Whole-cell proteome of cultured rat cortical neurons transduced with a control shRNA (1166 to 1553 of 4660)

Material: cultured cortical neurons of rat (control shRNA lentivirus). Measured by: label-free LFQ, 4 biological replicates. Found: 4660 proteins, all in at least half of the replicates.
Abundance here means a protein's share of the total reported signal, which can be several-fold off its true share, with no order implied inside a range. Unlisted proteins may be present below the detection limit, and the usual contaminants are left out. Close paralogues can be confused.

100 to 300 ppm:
gene name,protein
A0A0G2JUX5,
Aarsd1,Alanyl-tRNA editing protein Aarsd1
Abcd3,ATP-binding cassette sub-family D member 3
Abhd12,Lysophosphatidylserine lipase ABHD12
Acaa1a/Acaa1b,"3-ketoacyl-CoA thiolase A, peroxisomal"
Acin1,Apoptotic chromatin condensation inducer in the nucleus
Acot2,"Acyl-coenzyme A thioesterase 2, mitochondrial"
Acot9,Acyl-CoA thioesterase 9
Acsl1,Long-chain-fatty-acid--CoA ligase 1
Acsl4,Long-chain-fatty-acid--CoA ligase 4
Actl6b,Actin-like protein 6B
Adap1,ArfGAP with dual PH domains 1
Adss,Adenylosuccinate synthetase isozyme 2
Agap3,"ArfGAP with GTPase domain, ankyrin repeat and PH domain 3"
Agl,Glycogen debranching enzyme
Agps,"Alkyldihydroxyacetonephosphate synthase, peroxisomal"
Aifm1,"Apoptosis-inducing factor 1, mitochondrial"
Akap9,A-kinase anchoring protein 9
Aldh1l1,Cytosolic 10-formyltetrahydrofolate dehydrogenase
Apba1,Amyloid-beta A4 precursor protein-binding family A member 1
Arfgef1,Brefeldin A-inhibited guanine nucleotide-exchange protein 1
Arid1a,AT-rich interaction domain 1A
Atox1,Copper transport protein ATOX1
Atp1b3,Sodium/potassium-transporting ATPase subunit beta-3
Atp5mpl,"ATP synthase subunit ATP5MPL, mitochondrial"
Atp6v1g1,V-type proton ATPase subunit G
Bag6,Large proline-rich protein BAG6
Bcap31,
Bclaf1,"BCL2-associated transcription factor 1, isoform CRA_a"
Bola2,BolA-like protein 2
Bri3bp,Bri3 binding protein
Brk1,Protein BRICK1
Btf3l4,Transcription factor BTF3
Bub3,BUB3 mitotic checkpoint protein
Cab39,Calcium binding protein 39
Cacybp,Calcyclin-binding protein
Cadm1,Cell adhesion molecule 1
Casp3,Caspase-3
Ccdc47,PAT complex subunit CCDC47
Ccdc88a,Coiled coil domain containing 88A
Cd81,CD81 antigen
Cdc5l,Cell division cycle 5-like protein
Cdv3,Protein CDV3 homolog
Cenpv,Centromere protein V
Cfl2,Cofilin 2
Chchd3,Coiled-coil-helix-coiled-coil-helix domain containing 3
Ciapin1,Anamorsin
Cmas,N-acylneuraminate cytidylyltransferase
Cnp,"2',3'-cyclic-nucleotide 3'-phosphodiesterase"
Cops5,COP9 signalosome complex subunit 5
Cox6a1,"Cytochrome c oxidase subunit 6A1, mitochondrial"
Cracd,Capping protein inhibiting regulator of actin dynamics
Crat,Carnitine O-acetyltransferase
Cul2,Cullin 2
Cul5,Cullin-5
Dctn4,Dynactin subunit 4
Ddx21,Nucleolar RNA helicase 2
Dlg4,Disks large homolog 4
Dlgap4,Disks large-associated protein 4
Dnajc7,DnaJ homolog subfamily C member 7
Dpp6,A-type potassium channel modulatory protein DPP6
Ecpas,Ecm29 proteasome adaptor and scaffold
Efhd2,EF-hand domain-containing protein D2
Eif3e,Eukaryotic translation initiation factor 3 subunit E
Eif3h,Eukaryotic translation initiation factor 3 subunit H
Eif3i,Eukaryotic translation initiation factor 3 subunit I
Eif3j,Eukaryotic translation initiation factor 3 subunit J
Eif3l,Eukaryotic translation initiation factor 3 subunit L
Eif4e,Eukaryotic translation initiation factor 4E
Eif5b,Eukaryotic translation initiation factor 5B
Enpp5,Ectonucleotide pyrophosphatase/phosphodiesterase family member 5
Epb41l2,Erythrocyte membrane protein band 4.1-like 2
Ephx1,Epoxide hydrolase 1
Etfdh,"Electron transfer flavoprotein-ubiquinone oxidoreductase, mitochondrial"
Ewsr1,RNA-binding protein EWS
Exoc4,Exocyst complex component 4
Exoc5,Exocyst complex component 5
Exoc8,Exocyst complex component 8
Fkbp2,Peptidyl-prolyl cis-trans isomerase
Fnbp1l,Formin-binding protein 1-like
Fxyd6,FXYD domain-containing ion transport regulator 6
Galk1,Galactokinase
Gart,Trifunctional purine biosynthetic protein adenosine-3
Gas7,Growth arrest-specific protein 7
Gcc2,GRIP and coiled-coil domain-containing protein 2
Golga3,Golgin A3
Gpc4,Glypican 4
Gpm6b,Glycoprotein m6b
Gsto1,Glutathione S-transferase omega-1
Hdac2,Histone deacetylase
Hip1r,Huntingtin interacting protein 1 related
Hmgb3,High mobility group protein B3
Hspa13,Heat shock 70 kDa protein 13
Impact,Protein IMPACT
Inpp4a,Inositol polyphosphate-4-phosphatase type I A
Ipo9,Importin 9
Kif21a,Kinesin-like protein
Klc2,Kinesin light chain
Lap3,Cytosol aminopeptidase
Lrrc4b,Leucine-rich repeat-containing protein 4B
Lss,Lanosterol synthase
Lxn,Latexin
Madd,MAP kinase-activating death domain protein
Maoa,Amine oxidase [flavin-containing] A
Map1s,Microtubule-associated protein 1S
Mark3,MAP/microtubule affinity-regulating kinase 3
Metap2,Methionine aminopeptidase 2
Mri1,Methylthioribose-1-phosphate isomerase
Mrpl13,Mitochondrial ribosomal protein L13
Mtdh,Protein LYRIC
Napa,Alpha-soluble NSF attachment protein
Naxe,NAD(P)H-hydrate epimerase
Ndufa12,NADH dehydrogenase [ubiquinone] 1 alpha subcomplex subunit 12
Ndufa13,NADH dehydrogenase [ubiquinone] 1 alpha subcomplex subunit 13
Ndufa8,NADH dehydrogenase [ubiquinone] 1 alpha subcomplex subunit 8
Ndufb11,"NADH dehydrogenase [ubiquinone] 1 beta subcomplex subunit 11, mitochondrial"
Nfasc,Neurofascin
Nmral1,NmrA-like family domain-containing protein 1
Nploc4,Nuclear protein localization protein 4 homolog
Ntm,Neurotrimin
Ntrk2,BDNF/NT-3 growth factors receptor
Nup85,Nuclear pore complex protein Nup85
Ogdhl,"2-oxoglutarate dehydrogenase-like, mitochondrial"
Osbpl8,Oxysterol-binding protein
Pals2,"Protein associated with LIN7 2, MAGUK p55 family member"
Parp1,Poly [ADP-ribose] polymerase 1
Pck2,"Phosphoenolpyruvate carboxykinase [GTP], mitochondrial"
Pcyt1a,Choline-phosphate cytidylyltransferase A
Pdcd5,Programmed cell death protein 5
Pex19,Peroxisomal biogenesis factor 19
Pgam5,"Serine/threonine-protein phosphatase PGAM5, mitochondrial"
Pgap1,GPI inositol-deacylase
Pgrmc2,Membrane-associated progesterone receptor component 2
Plcg1,"1-phosphatidylinositol 4,5-bisphosphate phosphodiesterase gamma-1"
Plgrkt,Plasminogen receptor (KT)
Plppr4,Phospholipid phosphatase-related protein type 4
Pnn,Pinin
Pnp,Purine nucleoside phosphorylase
Ppa2,inorganic diphosphatase
Ppp1r21,Protein phosphatase 1 regulatory subunit 21
Ppp1r9a,Neurabin-1
Ppp2r4,Serine/threonine-protein phosphatase 2A activator
Ppt1,Palmitoyl-protein thioesterase 1
Prepl,Prolyl endopeptidase-like
Prune1,Exopolyphosphatase PRUNE1
Psmb7,Proteasome subunit beta type-7
Ptbp1,Polypyrimidine tract-binding protein 1
Ptms,Parathymosin
Qars1,Glutamine--tRNA ligase
Rab18,Ras-related protein Rab-18
Rabep1,Rab GTPase-binding effector protein 1
Rac3,Rac family small GTPase 3
Raly,"RCG37353, isoform CRA_b"
Rangap1,RAN GTPase activating protein 1
Rnps1,RNA-binding protein with serine-rich domain 1
Rpl29,Large ribosomal subunit protein eL29
Rps21,Small ribosomal subunit protein eS21
Rps23,Small ribosomal subunit protein uS12
Sarnp,SAP domain-containing ribonucleoprotein
Sbf1,SET binding factor 1
Sccpdh,Saccharopine dehydrogenase-like oxidoreductase
Scg2,Secretogranin-2
Scoc,Short coiled-coil protein
Sec24c,"SEC24 homolog C, COPII coat complex component"
Sestd1,SEC14 domain and spectrin repeat-containing protein 1
Sez6l2,Seizure 6-like protein 2
Sf3b3,Splicing factor 3B subunit 3
Sirt5,"NAD-dependent protein deacylase sirtuin-5, mitochondrial"
Smap1,Small ArfGAP 1
Smc3,Structural maintenance of chromosomes protein 3
Sms,Spermine synthase
Snx2,Sorting nexin-2
Son,Protein SON
Spcs2,Signal peptidase complex subunit 2
Srm,Spermidine synthase
Srp68,Signal recognition particle subunit SRP68
Srr,Serine racemase
Srrt,
Stmn3,Stathmin-3
Strn3,Striatin-3
Strn4,Striatin 4
Syngap1,Ras/Rap GTPase-activating protein SynGAP
Tbcd,Tubulin-specific chaperone D
Tecr,Very-long-chain enoyl-CoA reductase
Tenm2,Teneurin-2
Timm50,Mitochondrial import inner membrane translocase subunit TIM50
Tln1,Talin 1
Tm9sf3,Transmembrane 9 superfamily member
Tmem43,Transmembrane protein 43
Tnpo2,Transportin 2
Top2a,DNA topoisomerase 2-alpha
Tpd52l2,Tumor protein D54
Tpm1,Tropomyosin alpha-1 chain
Tpm4,Tropomyosin alpha-4 chain
Tsn,Translin
Uba6,Ubiquitin-like modifier-activating enzyme 6
Ube3a,Ubiquitin-protein ligase E3A
Uqcrq,Cytochrome b-c1 complex subunit 8
Usp11,Ubiquitin carboxyl-terminal hydrolase 11
Vcpip1,Deubiquitinating protein VCPIP1
Vgf,Neurosecretory protein VGF
Vps45,Vacuolar protein sorting-associated protein 45
Vps4a,Vacuolar protein sorting-associated protein 4A
Wdr7,WD repeat-containing protein 7
Zc2hc1a,Zinc finger C2HC domain-containing protein 1A
Zfr,Zinc finger RNA-binding protein

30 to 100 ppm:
gene name,protein
A0A140TAA1,
AABR07048397.1,RRM domain-containing protein
Acads,"Short-chain specific acyl-CoA dehydrogenase, mitochondrial"
Acox1,Peroxisomal acyl-coenzyme A oxidase 1
Acss2,Propionate--CoA ligase
Afg3l2,AFG3 like matrix AAA peptidase subunit 2
Agfg1,Arf-GAP domain and FG repeat-containing protein 1
Aimp2,Aminoacyl tRNA synthase complex-interacting multifunctional protein 2
Akap7,A-kinase anchor protein 7 isoforms delta and gamma
Aldh1b1,"Aldehyde dehydrogenase X, mitochondrial"
Aldh3a2,Aldehyde dehydrogenase family 3 member A2
Ank3,Ankyrin-3
Ankfy1,Rabankyrin-5
Ankmy2,Ankyrin repeat and MYND domain containing 2
Ap1m1,AP-1 complex subunit mu-1
Apc,Adenomatous polyposis coli protein
Arhgap23,Rho GTPase activating protein 23
Arhgef12,Rho guanine nucleotide exchange factor 12
Arhgef2,Rho guanine nucleotide exchange factor 2
Arl6ip5,PRA1 family protein 3
Armc10,Armadillo repeat-containing protein 10
Atp6v1d,V-type proton ATPase subunit D
Atp8a1,Phospholipid-transporting ATPase
Atp9a,Phospholipid-transporting ATPase
Atrx,Transcriptional regulator ATRX
Bcas2,Pre-mRNA-splicing factor SPF27
Bckdha,"2-oxoisovalerate dehydrogenase subunit alpha, mitochondrial"
Becn1,Beclin-1
Cadm2,Cell adhesion molecule 2
Camk1,Calcium/calmodulin-dependent protein kinase type 1
Camsap1,Calmodulin-regulated spectrin-associated protein 1
Camsap3,"Calmodulin regulated spectrin-associated protein family, member 3"
Ccdc177,Coiled-coil domain containing 177
Cdo1,Cysteine dioxygenase type 1
Chchd6,MICOS complex subunit Mic25
Cisd2,CDGSH iron sulfur domain 2
Cnpy2,Canopy FGF signaling regulator 2
Cpd,Carboxypeptidase D
Cplx2,Complexin-2
Cpsf6,Cleavage and polyadenylation specificity factor subunit 6
Crkl,Crk-like protein
Csk,Tyrosine-protein kinase CSK
Cstb,Cystatin-B
Cul1,Cullin-1
Cyb5a,Cytochrome b5
Cyfip1,Cytoplasmic FMR1-interacting protein
Dbt,Dihydrolipoamide acetyltransferase component of pyruvate dehydrogenase complex
Ddx19a,
Dip2b,Disco-interacting protein 2 homolog B
Dlg3,Disks large homolog 3
Dock7,Dedicator of cytokinesis 7
Dpp7,Dipeptidyl peptidase 2
Eci2,Enoyl-CoA delta isomerase 2
Emc1,ER membrane protein complex subunit 1
Emc8,ER membrane protein complex subunit 8
Exoc2,Exocyst complex component 2
Fam98b,"Family with sequence similarity 98, member B"
Fbxo2,
Flnc,Filamin-C
Fth1,Ferritin heavy chain
Gbf1,Golgi brefeldin A resistant guanine nucleotide exchange factor 1
Gnai1,Guanine nucleotide-binding protein G(i) subunit alpha-1
Golga2,Golgin subfamily A member 2
Golm2,Protein GOLM2
Gorasp2,Golgi reassembly-stacking protein 2
Gps1,COP9 signalosome complex subunit 1
Grm5,Metabotropic glutamate receptor 5
Guk1,Guanylate kinase
Hcfc1,Host cell factor 1
Hint2,Histidine triad nucleotide binding protein 2
Hist3h2bb,Histone H2B
Hmox2,Heme oxygenase 2
Hnrnpul1,Heterogeneous nuclear ribonucleoprotein U-like 1
Hsd17b12,Very-long-chain 3-oxoacyl-CoA reductase
Islr2,Immunoglobulin superfamily containing leucine-rich repeat protein 2
Isoc1,Isochorismatase domain-containing protein 1
Itpa,Inosine triphosphate pyrophosphatase
Kpna6,Importin subunit alpha
Lamp1,Lysosome-associated membrane glycoprotein 1
Lancl1,Glutathione S-transferase LANCL1
Lhpp,Phospholysine phosphohistidine inorganic pyrophosphate phosphatase
Lin7c,Protein lin-7 homolog C
Lman1,Protein ERGIC-53
Lrrc40,Leucine rich repeat containing 40
Lta4h,Leukotriene A-4 hydrolase
Ly6h,Lymphocyte antigen 6H
Map2k6,mitogen-activated protein kinase kinase
Map7d1,MAP7 domain containing 1
Mcts1,Malignant T-cell-amplified sequence 1
Mecp2,Methyl-CpG-binding protein 2
Metap1,Methionine aminopeptidase 1
Mia3,MIA SH3 domain ER export factor 3
Mlec,Malectin
Mob4,MOB-like protein phocein
Mta1,Metastasis-associated protein MTA1
Mtor,Serine/threonine-protein kinase mTOR
Mvd,Diphosphomevalonate decarboxylase
Nampt,Nicotinamide phosphoribosyltransferase
Ndufa3,NADH dehydrogenase [ubiquinone] 1 alpha subcomplex subunit 3
Ndufb5,"NADH dehydrogenase [ubiquinone] 1 beta subcomplex subunit 5, mitochondrial"
Ndufb7,NADH dehydrogenase [ubiquinone] 1 beta subcomplex subunit 7
Necap1,Adaptin ear-binding coat-associated protein 1
Nipsnap2,Glioblastoma amplified sequence
Nlgn3,Neuroligin-3
Nmt1,Glycylpeptide N-tetradecanoyltransferase 1
Nolc1,Nucleolar and coiled-body phosphoprotein 1
Nos1,Nitric oxide synthase 1
Nrxn2,Neurexin-2
Nsun2,tRNA (cytosine(34)-C(5))-methyltransferase
Nt5dc3,5'-nucleotidase domain containing 3
Nup62,Nuclear pore glycoprotein p62
Oxr1,Oxidation resistance protein 1
Pcca,"Propionyl-CoA carboxylase alpha chain, mitochondrial"
Pdcd6,Programmed cell death protein 6
Pds5a,Sister chromatid cohesion protein PDS5 homolog A
Pfn2,Profilin-2
Phf24,PHD finger protein 24
Phf5a,PHD finger-like domain-containing protein 5A
Phpt1,
Picalm,Phosphatidylinositol-binding clathrin assembly protein
Pigs,GPI-anchor transamidase component PIGS
Pkia,cAMP-dependent protein kinase inhibitor alpha
Ppm1a,Protein phosphatase 1A
Preb,Guanine nucleotide-exchange factor SEC12
Prkcg,Protein kinase C gamma type
Prmt1,Protein arginine N-methyltransferase 1
Prxl2a,Peroxiredoxin-like 2A
Psmd9,26S proteasome non-ATPase regulatory subunit 9
Ptprd,
Pycr2,Pyrroline-5-carboxylate reductase 2
Rab35,Ras-related protein Rab-35
Rab3c,Ras-related protein Rab-3C
Rabggta,Geranylgeranyl transferase type-2 subunit alpha
Rap2b,Ras-related protein Rap-2b
Rheb,GTP-binding protein Rheb
Rhob,Rho-related GTP-binding protein RhoB
Rock2,Rho-associated protein kinase 2
Rpl30,Large ribosomal subunit protein eL30
Rpl35a,Large ribosomal subunit protein eL33
Sacm1l,Phosphatidylinositol-3-phosphatase SAC1
Sap18,Histone deacetylase complex subunit SAP18
Sar1a,small monomeric GTPase
Scamp3,Secretory carrier-associated membrane protein
Scamp5,Secretory carrier-associated membrane protein 5
Sf3a3,"Splicing factor 3a, subunit 3"
Shroom2,Protein Shroom2
Slc32a1,Vesicular inhibitory amino acid transporter
Slc39a10,Solute carrier family 39 member 10
Slc8a1,Sodium/calcium exchanger 1
Smarca4,SWI/SNF-related matrix-associated actin-dependent regulator of chromatin subfamily A member 4
Smc1a,Structural maintenance of chromosomes protein 1A
Snrpd2,Small nuclear ribonucleoprotein Sm D2
Snx27,Sorting nexin-27
Snx6,Sorting nexin
Srgap1,SLIT-ROBO Rho GTPase-activating protein 1
Srp54,Signal recognition particle subunit SRP54
Srprb,Signal recognition particle receptor subunit beta
Srsf10,Serine/arginine-rich splicing factor 10
Ssr1,Translocon-associated protein subunit alpha
Stau2,Double-stranded RNA-binding protein Staufen homolog 2
Sub1,Activated RNA polymerase II transcriptional coactivator p15
Supt16h,FACT complex subunit
Tbc1d24,TBC1 domain family member 24
Thy1,Thy-1 membrane glycoprotein
Timm13,Mitochondrial import inner membrane translocase subunit Tim13
Timm44,Mitochondrial import inner membrane translocase subunit TIM44
Tmed7,Transmembrane emp24 domain-containing protein 7
Tmpo,"Lamina-associated polypeptide 2, isoform beta"
Tom1l2,Target of myb1 like 2 membrane trafficking protein
Tomm22,Mitochondrial import receptor subunit TOM22 homolog
Trim46,Tripartite motif-containing protein 46
Tsc22d1,TSC22 domain family protein 1
Tsg101,Tumor susceptibility gene 101 protein
Txndc17,Thioredoxin domain-containing protein 17
Ube2v1,Ubiquitin conjugating enzyme E2 V1
Ube4b,Ubiquitin conjugation factor E4
Ubxn1,UBX domain-containing protein 1
Uqcrh,"Cytochrome b-c1 complex subunit 6, mitochondrial"
Usp10,Ubiquitin carboxyl-terminal hydrolase 10
Usp15,Ubiquitin carboxyl-terminal hydrolase 15
Vta1,Vesicle trafficking 1
Wdr37,WD repeat-containing protein 37